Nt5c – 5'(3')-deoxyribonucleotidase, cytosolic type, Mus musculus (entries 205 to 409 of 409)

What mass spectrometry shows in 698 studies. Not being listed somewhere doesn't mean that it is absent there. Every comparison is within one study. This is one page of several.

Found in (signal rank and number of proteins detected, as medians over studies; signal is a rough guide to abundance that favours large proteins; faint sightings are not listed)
• LLC cells; no. 2000 of 5500 (1 study)
• lung adenocarcinoma cells; no. 2000 of 5500 (1 study)
• pancreatic epithelial cells; no. 2000 of 5400 (1 study)
• MPC3 cells; no. 1400 of 2500 (1 study)
• kidney cortex; no. 1100 of 1800 (1 study)
• gastrocnemius muscle; no. 1700 of 3800 (4 studies, 1200 to 2400)
• soleus muscle; no. 1800 of 4500 (6 studies, 1200 to 2900)
• NIH-3T3 cells; no. 1900 of 4600 (8 studies, middle half 1200 to 2100)
• C2C12 cells; no. 2200 of 6100 (2 studies, 2100 to 2300)
• blastocyst; no. 1900 of 4400 (3 studies, 1600 to 2500)
• Hoxb8 progenitor cells; no. 1900 of 4800 (1 study)
• spinal cord stem cell cultures; no. 2000 of 4900 (1 study)
• heart left ventricle; no. 1500 of 2900 (3 studies, 1300 to 1700)
• neural retina; no. 2200 of 6200 (2 studies, 1400 to 3100)
• muscle stem cells; no. 2200 of 5900 (2 studies, 1900 to 2400)
• hippocampal neurons; no. 2500 of 7300 (2 studies, 2300 to 2600)
• B16 cells; no. 2100 of 5600 (1 study)
• submandibular gland; no. 1800 of 3900 (1 study)
• hippocampal slice culture; no. 1200 of 1800 (1 study)
• immortalized macrophages; no. 2100 of 4900 (1 study)
• lung tumor-derived cells; no. 1300 of 2000 (1 study)
• left atrium; no. 2200 of 5500 (1 study)
• neural stem cells; no. 1900 of 4000 (3 studies, 1700 to 2400)
• fibroblasts; no. 2400 of 6400 (2 studies, 2000 to 2800)
• thoracic aorta; no. 2700 of 7900 (1 study)
• blood plasma; no. 1500 of 2400 (1 study)
• bone marrow neutrophils; no. 2000 of 4000 (3 studies, 1000 to 2000)
• lung tumor; no. 2200 of 5000 (2 studies, 2100 to 2300)
• mixed forebrain culture; no. 1800 of 3300 (1 study)
• gastruloids; no. 2200 of 5000 (1 study)
• skeletal muscle; no. 1900 of 3800 (7 studies, 1300 to 2600)
• ventral tegmental area; no. 1800 of 3200 (1 study)
• tibialis anterior muscle; no. 1600 of 2400 (2 studies, 1300 to 1800)
• left ventricle; no. 2200 of 4900 (4 studies, 1900 to 3100)
• calvaria; no. 2100 of 4600 (1 study)
• cortical neurons; no. 2400 of 5500 (7 studies, 1300 to 3100)
• circle of Willis; no. 2000 of 4000 (1 study)
• aortic root; no. 1600 of 2400 (1 study)
• brown adipose tissue; no. 2400 of 5300 (6 studies, 1800 to 3300)
• Y1 cells; no. 1900 of 3400 (1 study)
• alveolar type 2 cells; no. 2000 of 3700 (1 study)
• diaphragm; no. 2600 of 6100 (1 study)
• cortical neurons (Mus musculus with West Nile virus); no. 2300 of 4800 (1 study)
• osteoclasts; no. 1900 of 3400 (1 study)
• spinal cord neural stem cells; no. 2400 of 5400 (1 study)
• MutuDC cells; no. 2700 of 6400 (1 study)
• rectus femoris muscle; no. 1700 of 2700 (1 study)
• Pfa1 cells; no. 2100 of 4100 (1 study)
• lymph node fibroblastic reticular cells; no. 1800 of 2800 (1 study)
• liver-recruited macrophages; no. 2300 of 4600 (1 study)
• Hoxb8-derived neutrophils; no. 2100 of 3900 (1 study)
• primary neurons; no. 3300 of 9200 (1 study)
• Neuro-2a cells; no. 2900 of 7200 (2 studies, 1700 to 4100)
• right ventricle; no. 2400 of 4900 (3 studies, 2300 to 3100)
• heart; no. 2400 of 4700 (19 studies, middle half 2000 to 2700)
• tendon; no. 1900 of 3000 (2 studies, 1500 to 2300)
• muscle; no. 2100 of 3500 (2 studies, 1900 to 2200)
• B16-F10 cells; no. 3000 of 7400 (1 study)
• KPK cells; no. 2200 of 3700 (1 study)
• NSC-34 cells; no. 2800 of 6300 (1 study)
• cardiomyocytes; no. 2700 of 5800 (2 studies, 2700 to 2800)
• fetal liver HSPCs; no. 2200 of 3800 (1 study)
• pancreatic ductal adenocarcinoma xenograft (Homo sapiens with Mus musculus); no. 1900 of 2800 (1 study)
• mIMCD-3 cells; no. 2600 of 5100 (2 studies)
• MEF cells; no. 2600 of 5100 (1 study)
• lens; no. 2100 of 3200 (1 study)
• neural progenitor cells; no. 2500 of 4600 (2 studies, 1400 to 3600)
• kidney tubules; no. 3000 of 6600 (1 study)
• embryonic stem cells; no. 2800 of 5600 (17 studies, middle half 2600 to 3200)
• cortical thymic epithelial cells; no. 2000 of 2900 (1 study)
• right atrium; no. 2800 of 5500 (2 studies, 2200 to 3500)
• liver endothelial cells; no. 2500 of 4100 (1 study)
• hippocampal graft (Homo sapiens with Mus musculus); no. 3400 of 7600 (1 study)
• full-grown oocytes; no. 2300 of 3400 (1 study)
• tenocytes; no. 3100 of 6200 (1 study)
• quadriceps muscle; no. 2700 of 4700 (2 studies, 2700 to 2800)
• lineage-negative bone marrow cells; no. 2500 of 4000 (1 study)
• mammary xenograft tumor (Homo sapiens with Mus musculus); no. 3700 of 8100 (1 study)
• KP-1 cells; no. 2500 of 3600 (1 study)
• kidney medullary cells; no. 2700 of 4200 (1 study)
• ML-1 cells; no. 3600 of 7000 (1 study)
• CLU177 cells; no. 2800 of 4100 (1 study)
• GT1-7 cells; no. 2800 of 4200 (1 study)
• MIN6 cells; no. 4100 of 8300 (1 study)
• pluripotent stem cells; no. 4000 of 7000 (1 study)
• round spermatids; no. 3500 of 5200 (1 study)
• somites; no. 4400 of 7500 (1 study)
• E0771 cells; no. 3900 of 6000 (1 study)
• blood myeloid cells; no. 3900 of 6000 (1 study)
• head; no. 3900 of 5800 (1 study)
• posterior presomitic mesoderm; no. 4600 of 7400 (1 study)
• anterior presomitic mesoderm; no. 4700 of 7500 (1 study)
• MH22a cells; no. 4400 of 6300 (1 study)

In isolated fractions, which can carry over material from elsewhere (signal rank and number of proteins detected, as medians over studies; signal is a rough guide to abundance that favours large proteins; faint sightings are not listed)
• hippocampus, cytosol; no. 370 of 7800 (1 study)
• bone marrow, cytoplasm; no. 410 of 7300 (1 study)
• cerebral cortex, cytosol; no. 500 of 8200 (1 study)
• kidney, nuclear extract; no. 470 of 7200 (1 study)
• cortical neuron neurites, neurites; no. 400 of 4500 (1 study)
• lung, nuclear extract; no. 650 of 7400 (1 study)
• iKras PDAC cells, OOPS organic phase; no. 490 of 2600 (1 study)
• liver, nuclear extract; no. 780 of 6500 (1 study)
• bone marrow neutrophils, neutrophil extracellular traps; no. 660 of 4600 (1 study)
• cortical neuron soma, soma; no. 900 of 5800 (1 study)
• cerebral cortex, synaptosomes; no. 1100 of 8100 (1 study)
• inferior colliculus, synaptosome-enriched P2 fraction; no. 900 of 4700 (1 study)
• bone marrow neutrophils, neutrophil extracellular traps (Mus musculus with SFTS virus); no. 850 of 4200 (1 study)
• hippocampus, synaptosomes; no. 1200 of 6600 (2 studies)
• liver, membranes; no. 970 of 3400 (1 study)
• embryonic stem cells, nucleus; no. 1100 of 4200 (1 study)
• brain microvessels, microvascular fragments; no. 1600 of 9100 (1 study)
• small intestinal epithelial cells, cytosol; no. 1400 of 4900 (1 study)
• cerebral cortex, synaptoneurosomes; no. 1900 of 8600 (1 study)
• liver, cytoplasm; no. 1800 of 6600 (1 study)
• gonadal white adipocytes, culture medium; no. 1800 of 6900 (1 study)
• C2C12 cells, cytoplasm; no. 1900 of 6900 (1 study)
• bone marrow, membranes; no. 2300 of 8500 (1 study)

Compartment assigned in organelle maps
• cytosol; E14TG2a cells
• cytoplasm; liver

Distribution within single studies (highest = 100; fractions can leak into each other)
• right atrium 100, left atrium 89, left ventricle 35, right ventricle 34
• spleen 100, thymus 81, lung 50, kidney 8
• blastocyst 100, morula 58, 8-cell embryo 30, 4-cell embryo 16
• cultured microglia 100, microglia 66, BV-2 cells 48
• brain 100, liver 63, kidney 56
• large intestine 100, brain 83, lung 74, small intestine 63, down to heart 19
• dorsal spinal cord 100, sciatic nerve 96, paw skin 51, dorsal root ganglion 39
• fractions of neural stem cells: cytosol 100, whole 51, nucleus 5
• fractions of 4T1 cells: small extracellular vesicles 100, large extracellular vesicles 76, 2800 g pellet 48, blebbisomes 44, down to motile vesicles 20

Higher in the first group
• trametinib plus nintedanib (3 days) vs untreated, in secreted proteins in concentrated culture supernatant of mouse 9091 pancreatic cancer cells: 2.4× (n=3)
• trametinib plus nintedanib (7 days) vs untreated, in secreted proteins in concentrated culture supernatant of mouse 9091 pancreatic cancer cells: 1.9× (n=3)
• rapamycin vs no rapamycin, both with anti-IgM + anti-CD40 + IL-4, in primary B cells from mouse lymph nodes, activated in culture: 1.6× (n=3)
• mTOR inhibitor (5 days) vs normal E4.5, in single pre-implantation mouse embryos: 2× (n=4)
• 4 weeks vs 1 week of age, in brain of C57BL/6J mice: 1.5× (n=9)
• day 3 vs day 0 of reprogramming, CYLD-deficient, in mouse embryonic fibroblasts and early iPSC colonies during reprogramming with Yamanaka factors: 1.9× (n=3)
• serum/LIF steady state vs 2iL ground state, in mouse E14Tg2a embryonic stem cells: 2.4× (n=3)
• 2iL to serum/LIF for 7 days vs 2iL, in mouse E14Tg2a embryonic stem cells: 1.8× (n=3)
• muscle-specific Taz knockout vs wild type, both on high-fat diet with fish oil, in gastrocnemius muscle of adult male mice: 1.6× (n=4)
• differentiated enterocyte-like state (Wnt inhibition with IWP-2) vs crypt-like state (Wnt stimulation with CHIR99021), in mini-gut organoids grown from mouse Lgr5+ intestinal stem cells in Matrigel: 2× (n=3)
• differentiated (Wnt inhibition, IWP-2) vs crypt-like (Wnt stimulation, CHIR99021), in mini-gut organoids grown in Matrigel from mouse Lgr5+ intestinal stem cells: 2× (n=3)
• unilateral ureteral obstruction vs sham operation, in kidney of adult mice: 2.6× (n=5)
• ethanol vs untreated, in Bbs4 knockout cells, in mouse kidney medullary (KM) cells: 2× (n=3)
• postnatal day 30 vs postnatal day 1, wild type, in whole lenses of postnatal day 30 C57BL/6J mice vs whole lenses of postnatal day 1 C57BL/6J mice: 1.8× (n=3)
• hepatocyte Tsc1 knockout with RagA GTP vs wild type, in livers of adult female mice after 24 h fasting: 1.4× (n=4)
• hepatocyte-specific Atg7 knockout vs control, in cytoplasmic fraction of livers from 3-month-old C57BL/6 mice: 3×
• hepatocyte Atg7 knockout with p62 S351A vs control, in cytoplasmic fraction of livers from 3-month-old C57BL/6 mice: 2.6×
• hepatocyte Atg7 knockout with p62 T352A vs control, in cytoplasmic fraction of livers from 3-month-old C57BL/6 mice: 1.9×
• IgE and IL-4 vs untreated, in cultured primary mouse mast cells: 1.5× (n=4)
• IgE and IL-33 vs untreated, in cultured primary mouse mast cells: 1.8× (n=4)
• IL-4 and IL-33 vs untreated, in cultured primary mouse mast cells: 2.2× (n=4)
• IgE, IL-4 and IL-33 vs untreated, in cultured primary mouse mast cells: 2.1× (n=4)
• Ndufs4 knockout vs non-targeting control, in allograft tumors of mouse melanoma cells grown in C57BL/6 mice: 1.5× (n=4)
• tirapazamine-resistant subline (kept in 5 µM tirapazamine) vs parental line, in mouse MH22a hepatoma cells: 1.4× (n=3)
• Pkp2 conditional knockout vs control, in right ventricle of mice: 1.4× (n=5)
• p300/CBP double knockout (day 5) vs wild type, in tibialis anterior skeletal muscle of adult mice: 1.4× (n=3)
• 4 weeks vs 1 week of age, in spleen of C57BL/6J mice: 1.8× (n=10)
• Mov10l1 conditional knockout vs littermate control, in testes of adult mice: 1.9× (n=5)

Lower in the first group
• low-quality vs standard-quality feeder layer, medium at 16 h, in conditioned medium of lethally irradiated mouse 3T3-J2 fibroblast feeder cells: 2.6× (n=3)
• LPS + IL-4 stimulation vs naive, in primary B cells from mouse lymph nodes, activated in culture: 1.8× (n=3)
• activated vs naive, in primary B cells from mouse lymph nodes: 1.5× (n=3)
• LPS and IL-4 (24 h) vs naive, in CD19+ B cells sorted from lymph nodes of adult C57BL/6 mice: 1.6× (n=3)
• anti-CD40 + IL-4 (40 h) vs naive, in B cells purified from lymph nodes of adult C57BL/6 mice: 2.6× (n=3)
• anti-IgM (40 h) vs naive, in B cells purified from lymph nodes of adult C57BL/6 mice: 2.2× (n=3)
• anti-IgM + anti-CD40 (40 h) vs naive, in B cells purified from lymph nodes of adult C57BL/6 mice: 2.7× (n=3)
• anti-IgM + anti-CD40 + IL-4 (40 h) vs naive, in B cells purified from lymph nodes of adult C57BL/6 mice: 2.6× (n=3)
• anti-IgM + IL-4 (40 h) vs naive, in B cells purified from lymph nodes of adult C57BL/6 mice: 2.5× (n=3)
• L-carnitine vs none, both under mTOR inhibitor for 5 days, in single pre-implantation mouse embryos: 2.1× (n=4)
• CD3/CD28 stimulation for 48 h vs not stimulated, Foxk1 knockout, in CD8+ T cells from wild-type mice: 2.5× (n=4)
• wild-type C. rodentium-attached cells (6 dpi) vs uninfected, in EpCAM+ colonic epithelial cells sorted from distal colon of C57BL/6 mice: 3.4× (n=3)
• CRM12 C. rodentium-attached cells (6 dpi) vs uninfected, in EpCAM+ colonic epithelial cells sorted from distal colon of C57BL/6 mice: 3× (n=3)
• CYLD-deficient vs wild-type, day 3 of reprogramming, in mouse embryonic fibroblasts and early iPSC colonies during reprogramming with Yamanaka factors: 1.9× (n=3)
• CYLD-deficient vs wild-type, day 4 of reprogramming, in mouse embryonic fibroblasts and early iPSC colonies during reprogramming with Yamanaka factors: 2.5× (n=3)
• 48 h of epiblast-like cell induction vs untreated, in mouse embryonic stem cells (E14TG2a) differentiated towards epiblast-like cells: 1.7× (n=4)
• epiblast-like stem cells (72 h) vs 2iL ground state, in mouse E14Tg2a embryonic stem cells: quantified only in 2iL ground state (n=3)
• 2iL to serum/LIF for 3 days vs 2iL, in mouse E14Tg2a embryonic stem cells: quantified only in 2iL ground state (n=3)
• 48 h vs 0 h, in mouse embryonic stem cell-derived gastruloids: 1.5× (n=3)
• wild-type Citrobacter rodentium infection vs uninfected, in intestinal epithelial cells isolated from the colon of mice: 1.7× (n=2)
• p62 T352A knock-in vs p62 wild type, both with hepatocyte Atg7 knockout, in cytoplasmic fraction of livers from 3-month-old C57BL/6 mice: 1.5×
• low arginine vs normal arginine medium, both with GCN2iB, in mouse MBEC4 brain microvascular endothelial cells: 1.5× (n=3)
• osmotic stress (sucrose 450 mosm/L, 24 h) vs control medium, both mock transfected, in mouse embryonic fibroblast (MEF) cells: 1.8× (n=5)
• 24 h activation with anti-CD3/CD28 vs resting, young mice, in naive CD4+ T cells purified from spleens of mice: 1.9× (n=3)
• Mettl9 knockout vs wild type, in neural stem cells differentiated in culture from mouse E14 embryonic stem cells: 1.6× (n=3)
• valinomycin vs vehicle, in mouse NIH-3T3 fibroblasts: quantified only in DMSO control (n=3)
• 24 h 2D culture of primary hepatocytes vs whole liver, in primary hepatocytes isolated from liver of adult male C57BL/6NTac mice and 2D-cultured vs liver of adult male C57BL/6NTac mice: 2× (n=8)
• Ube2h conditional knockout (Vav1-Cre) vs wild type, in sorted blood reticulocytes of mice: 1.4× (n=3)
• zygotene vs leptotene spermatocytes, in sorted male germ cells from mouse testis: 1.6× (n=3)
• activated (CD11a-positive) vs control (CD11a-negative) CD4+ T cells, in wild-type mice, in flow-sorted splenic CD4+ T cells from Plasmodium chabaudi-infected mice at day 6 of infection: 1.7× (n=3)
• activated (CD11a-positive) vs control (CD11a-negative) CD4+ T cells, in P2rx7 knockout mice, in flow-sorted splenic CD4+ T cells from Plasmodium chabaudi-infected mice at day 6 of infection: 2.5× (n=3)

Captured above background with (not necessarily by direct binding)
• 10 µM sterculic acid vs vehicle, both after 100 ng/mL LPS for 24 h, in streptavidin pull-downs of biotin-tetrazine clicked proteins from mouse DC2.4 dendritic cells: quantified only in sterculic acid + LPS (n=3)

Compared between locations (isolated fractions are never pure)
• MoVes vs small EVs, in extracellular vesicles from mouse 4T1 breast cancer cells: 4.4× lower (n=3)
• MoVes vs large EVs, in extracellular vesicles from mouse 4T1 breast cancer cells: 4.2× lower (n=3)
• brain capillary fraction vs whole brain lysate, in Mus musculus: 2.6× lower (n=4)
• isolated brain endothelial cells vs full brain tissue, in Mus musculus: 2.2× lower (n=4)
• distal vs proximal colon epithelium, in Mus musculus: 2× higher (n=4)
• dorsal spinal cord vs dorsal root ganglia, in Mus musculus: 2.6× higher (n=6)
• kidney vs brain, in Mus musculus: 1.8× lower (n=2)
• kidney vs liver, ZT4, in Mus musculus nuclear extract: 1.9× higher (n=3)
• left atrium vs left ventricle, in heart tissue of mice: 2.5× higher (n=3)
• liver vs brain, in Mus musculus: 1.6× lower (n=2)
• lung vs kidney, in Mus musculus: 5.2× higher (n=3)
• lung vs liver, ZT7, in Mus musculus nuclear extract: 1.5× higher (n=3)
• nucleus vs whole cell input, in mouse neural stem cells: 9.9× lower (n=4)
• nucleus vs cytosol, in mouse neural stem cells: 19× lower (n=4)
• pDC vs cDC2, in Mus musculus: 2.6× higher (n=4)
• right atrium vs right ventricle, in heart tissue of mice: 3× higher (n=3)
• exosomes vs parental cell lysate, in Mus musculus T-cell blasts: 390× lower (n=3)
• TIS vs parental cell lysate, in Mus musculus T-cell blasts: 30× lower (n=3)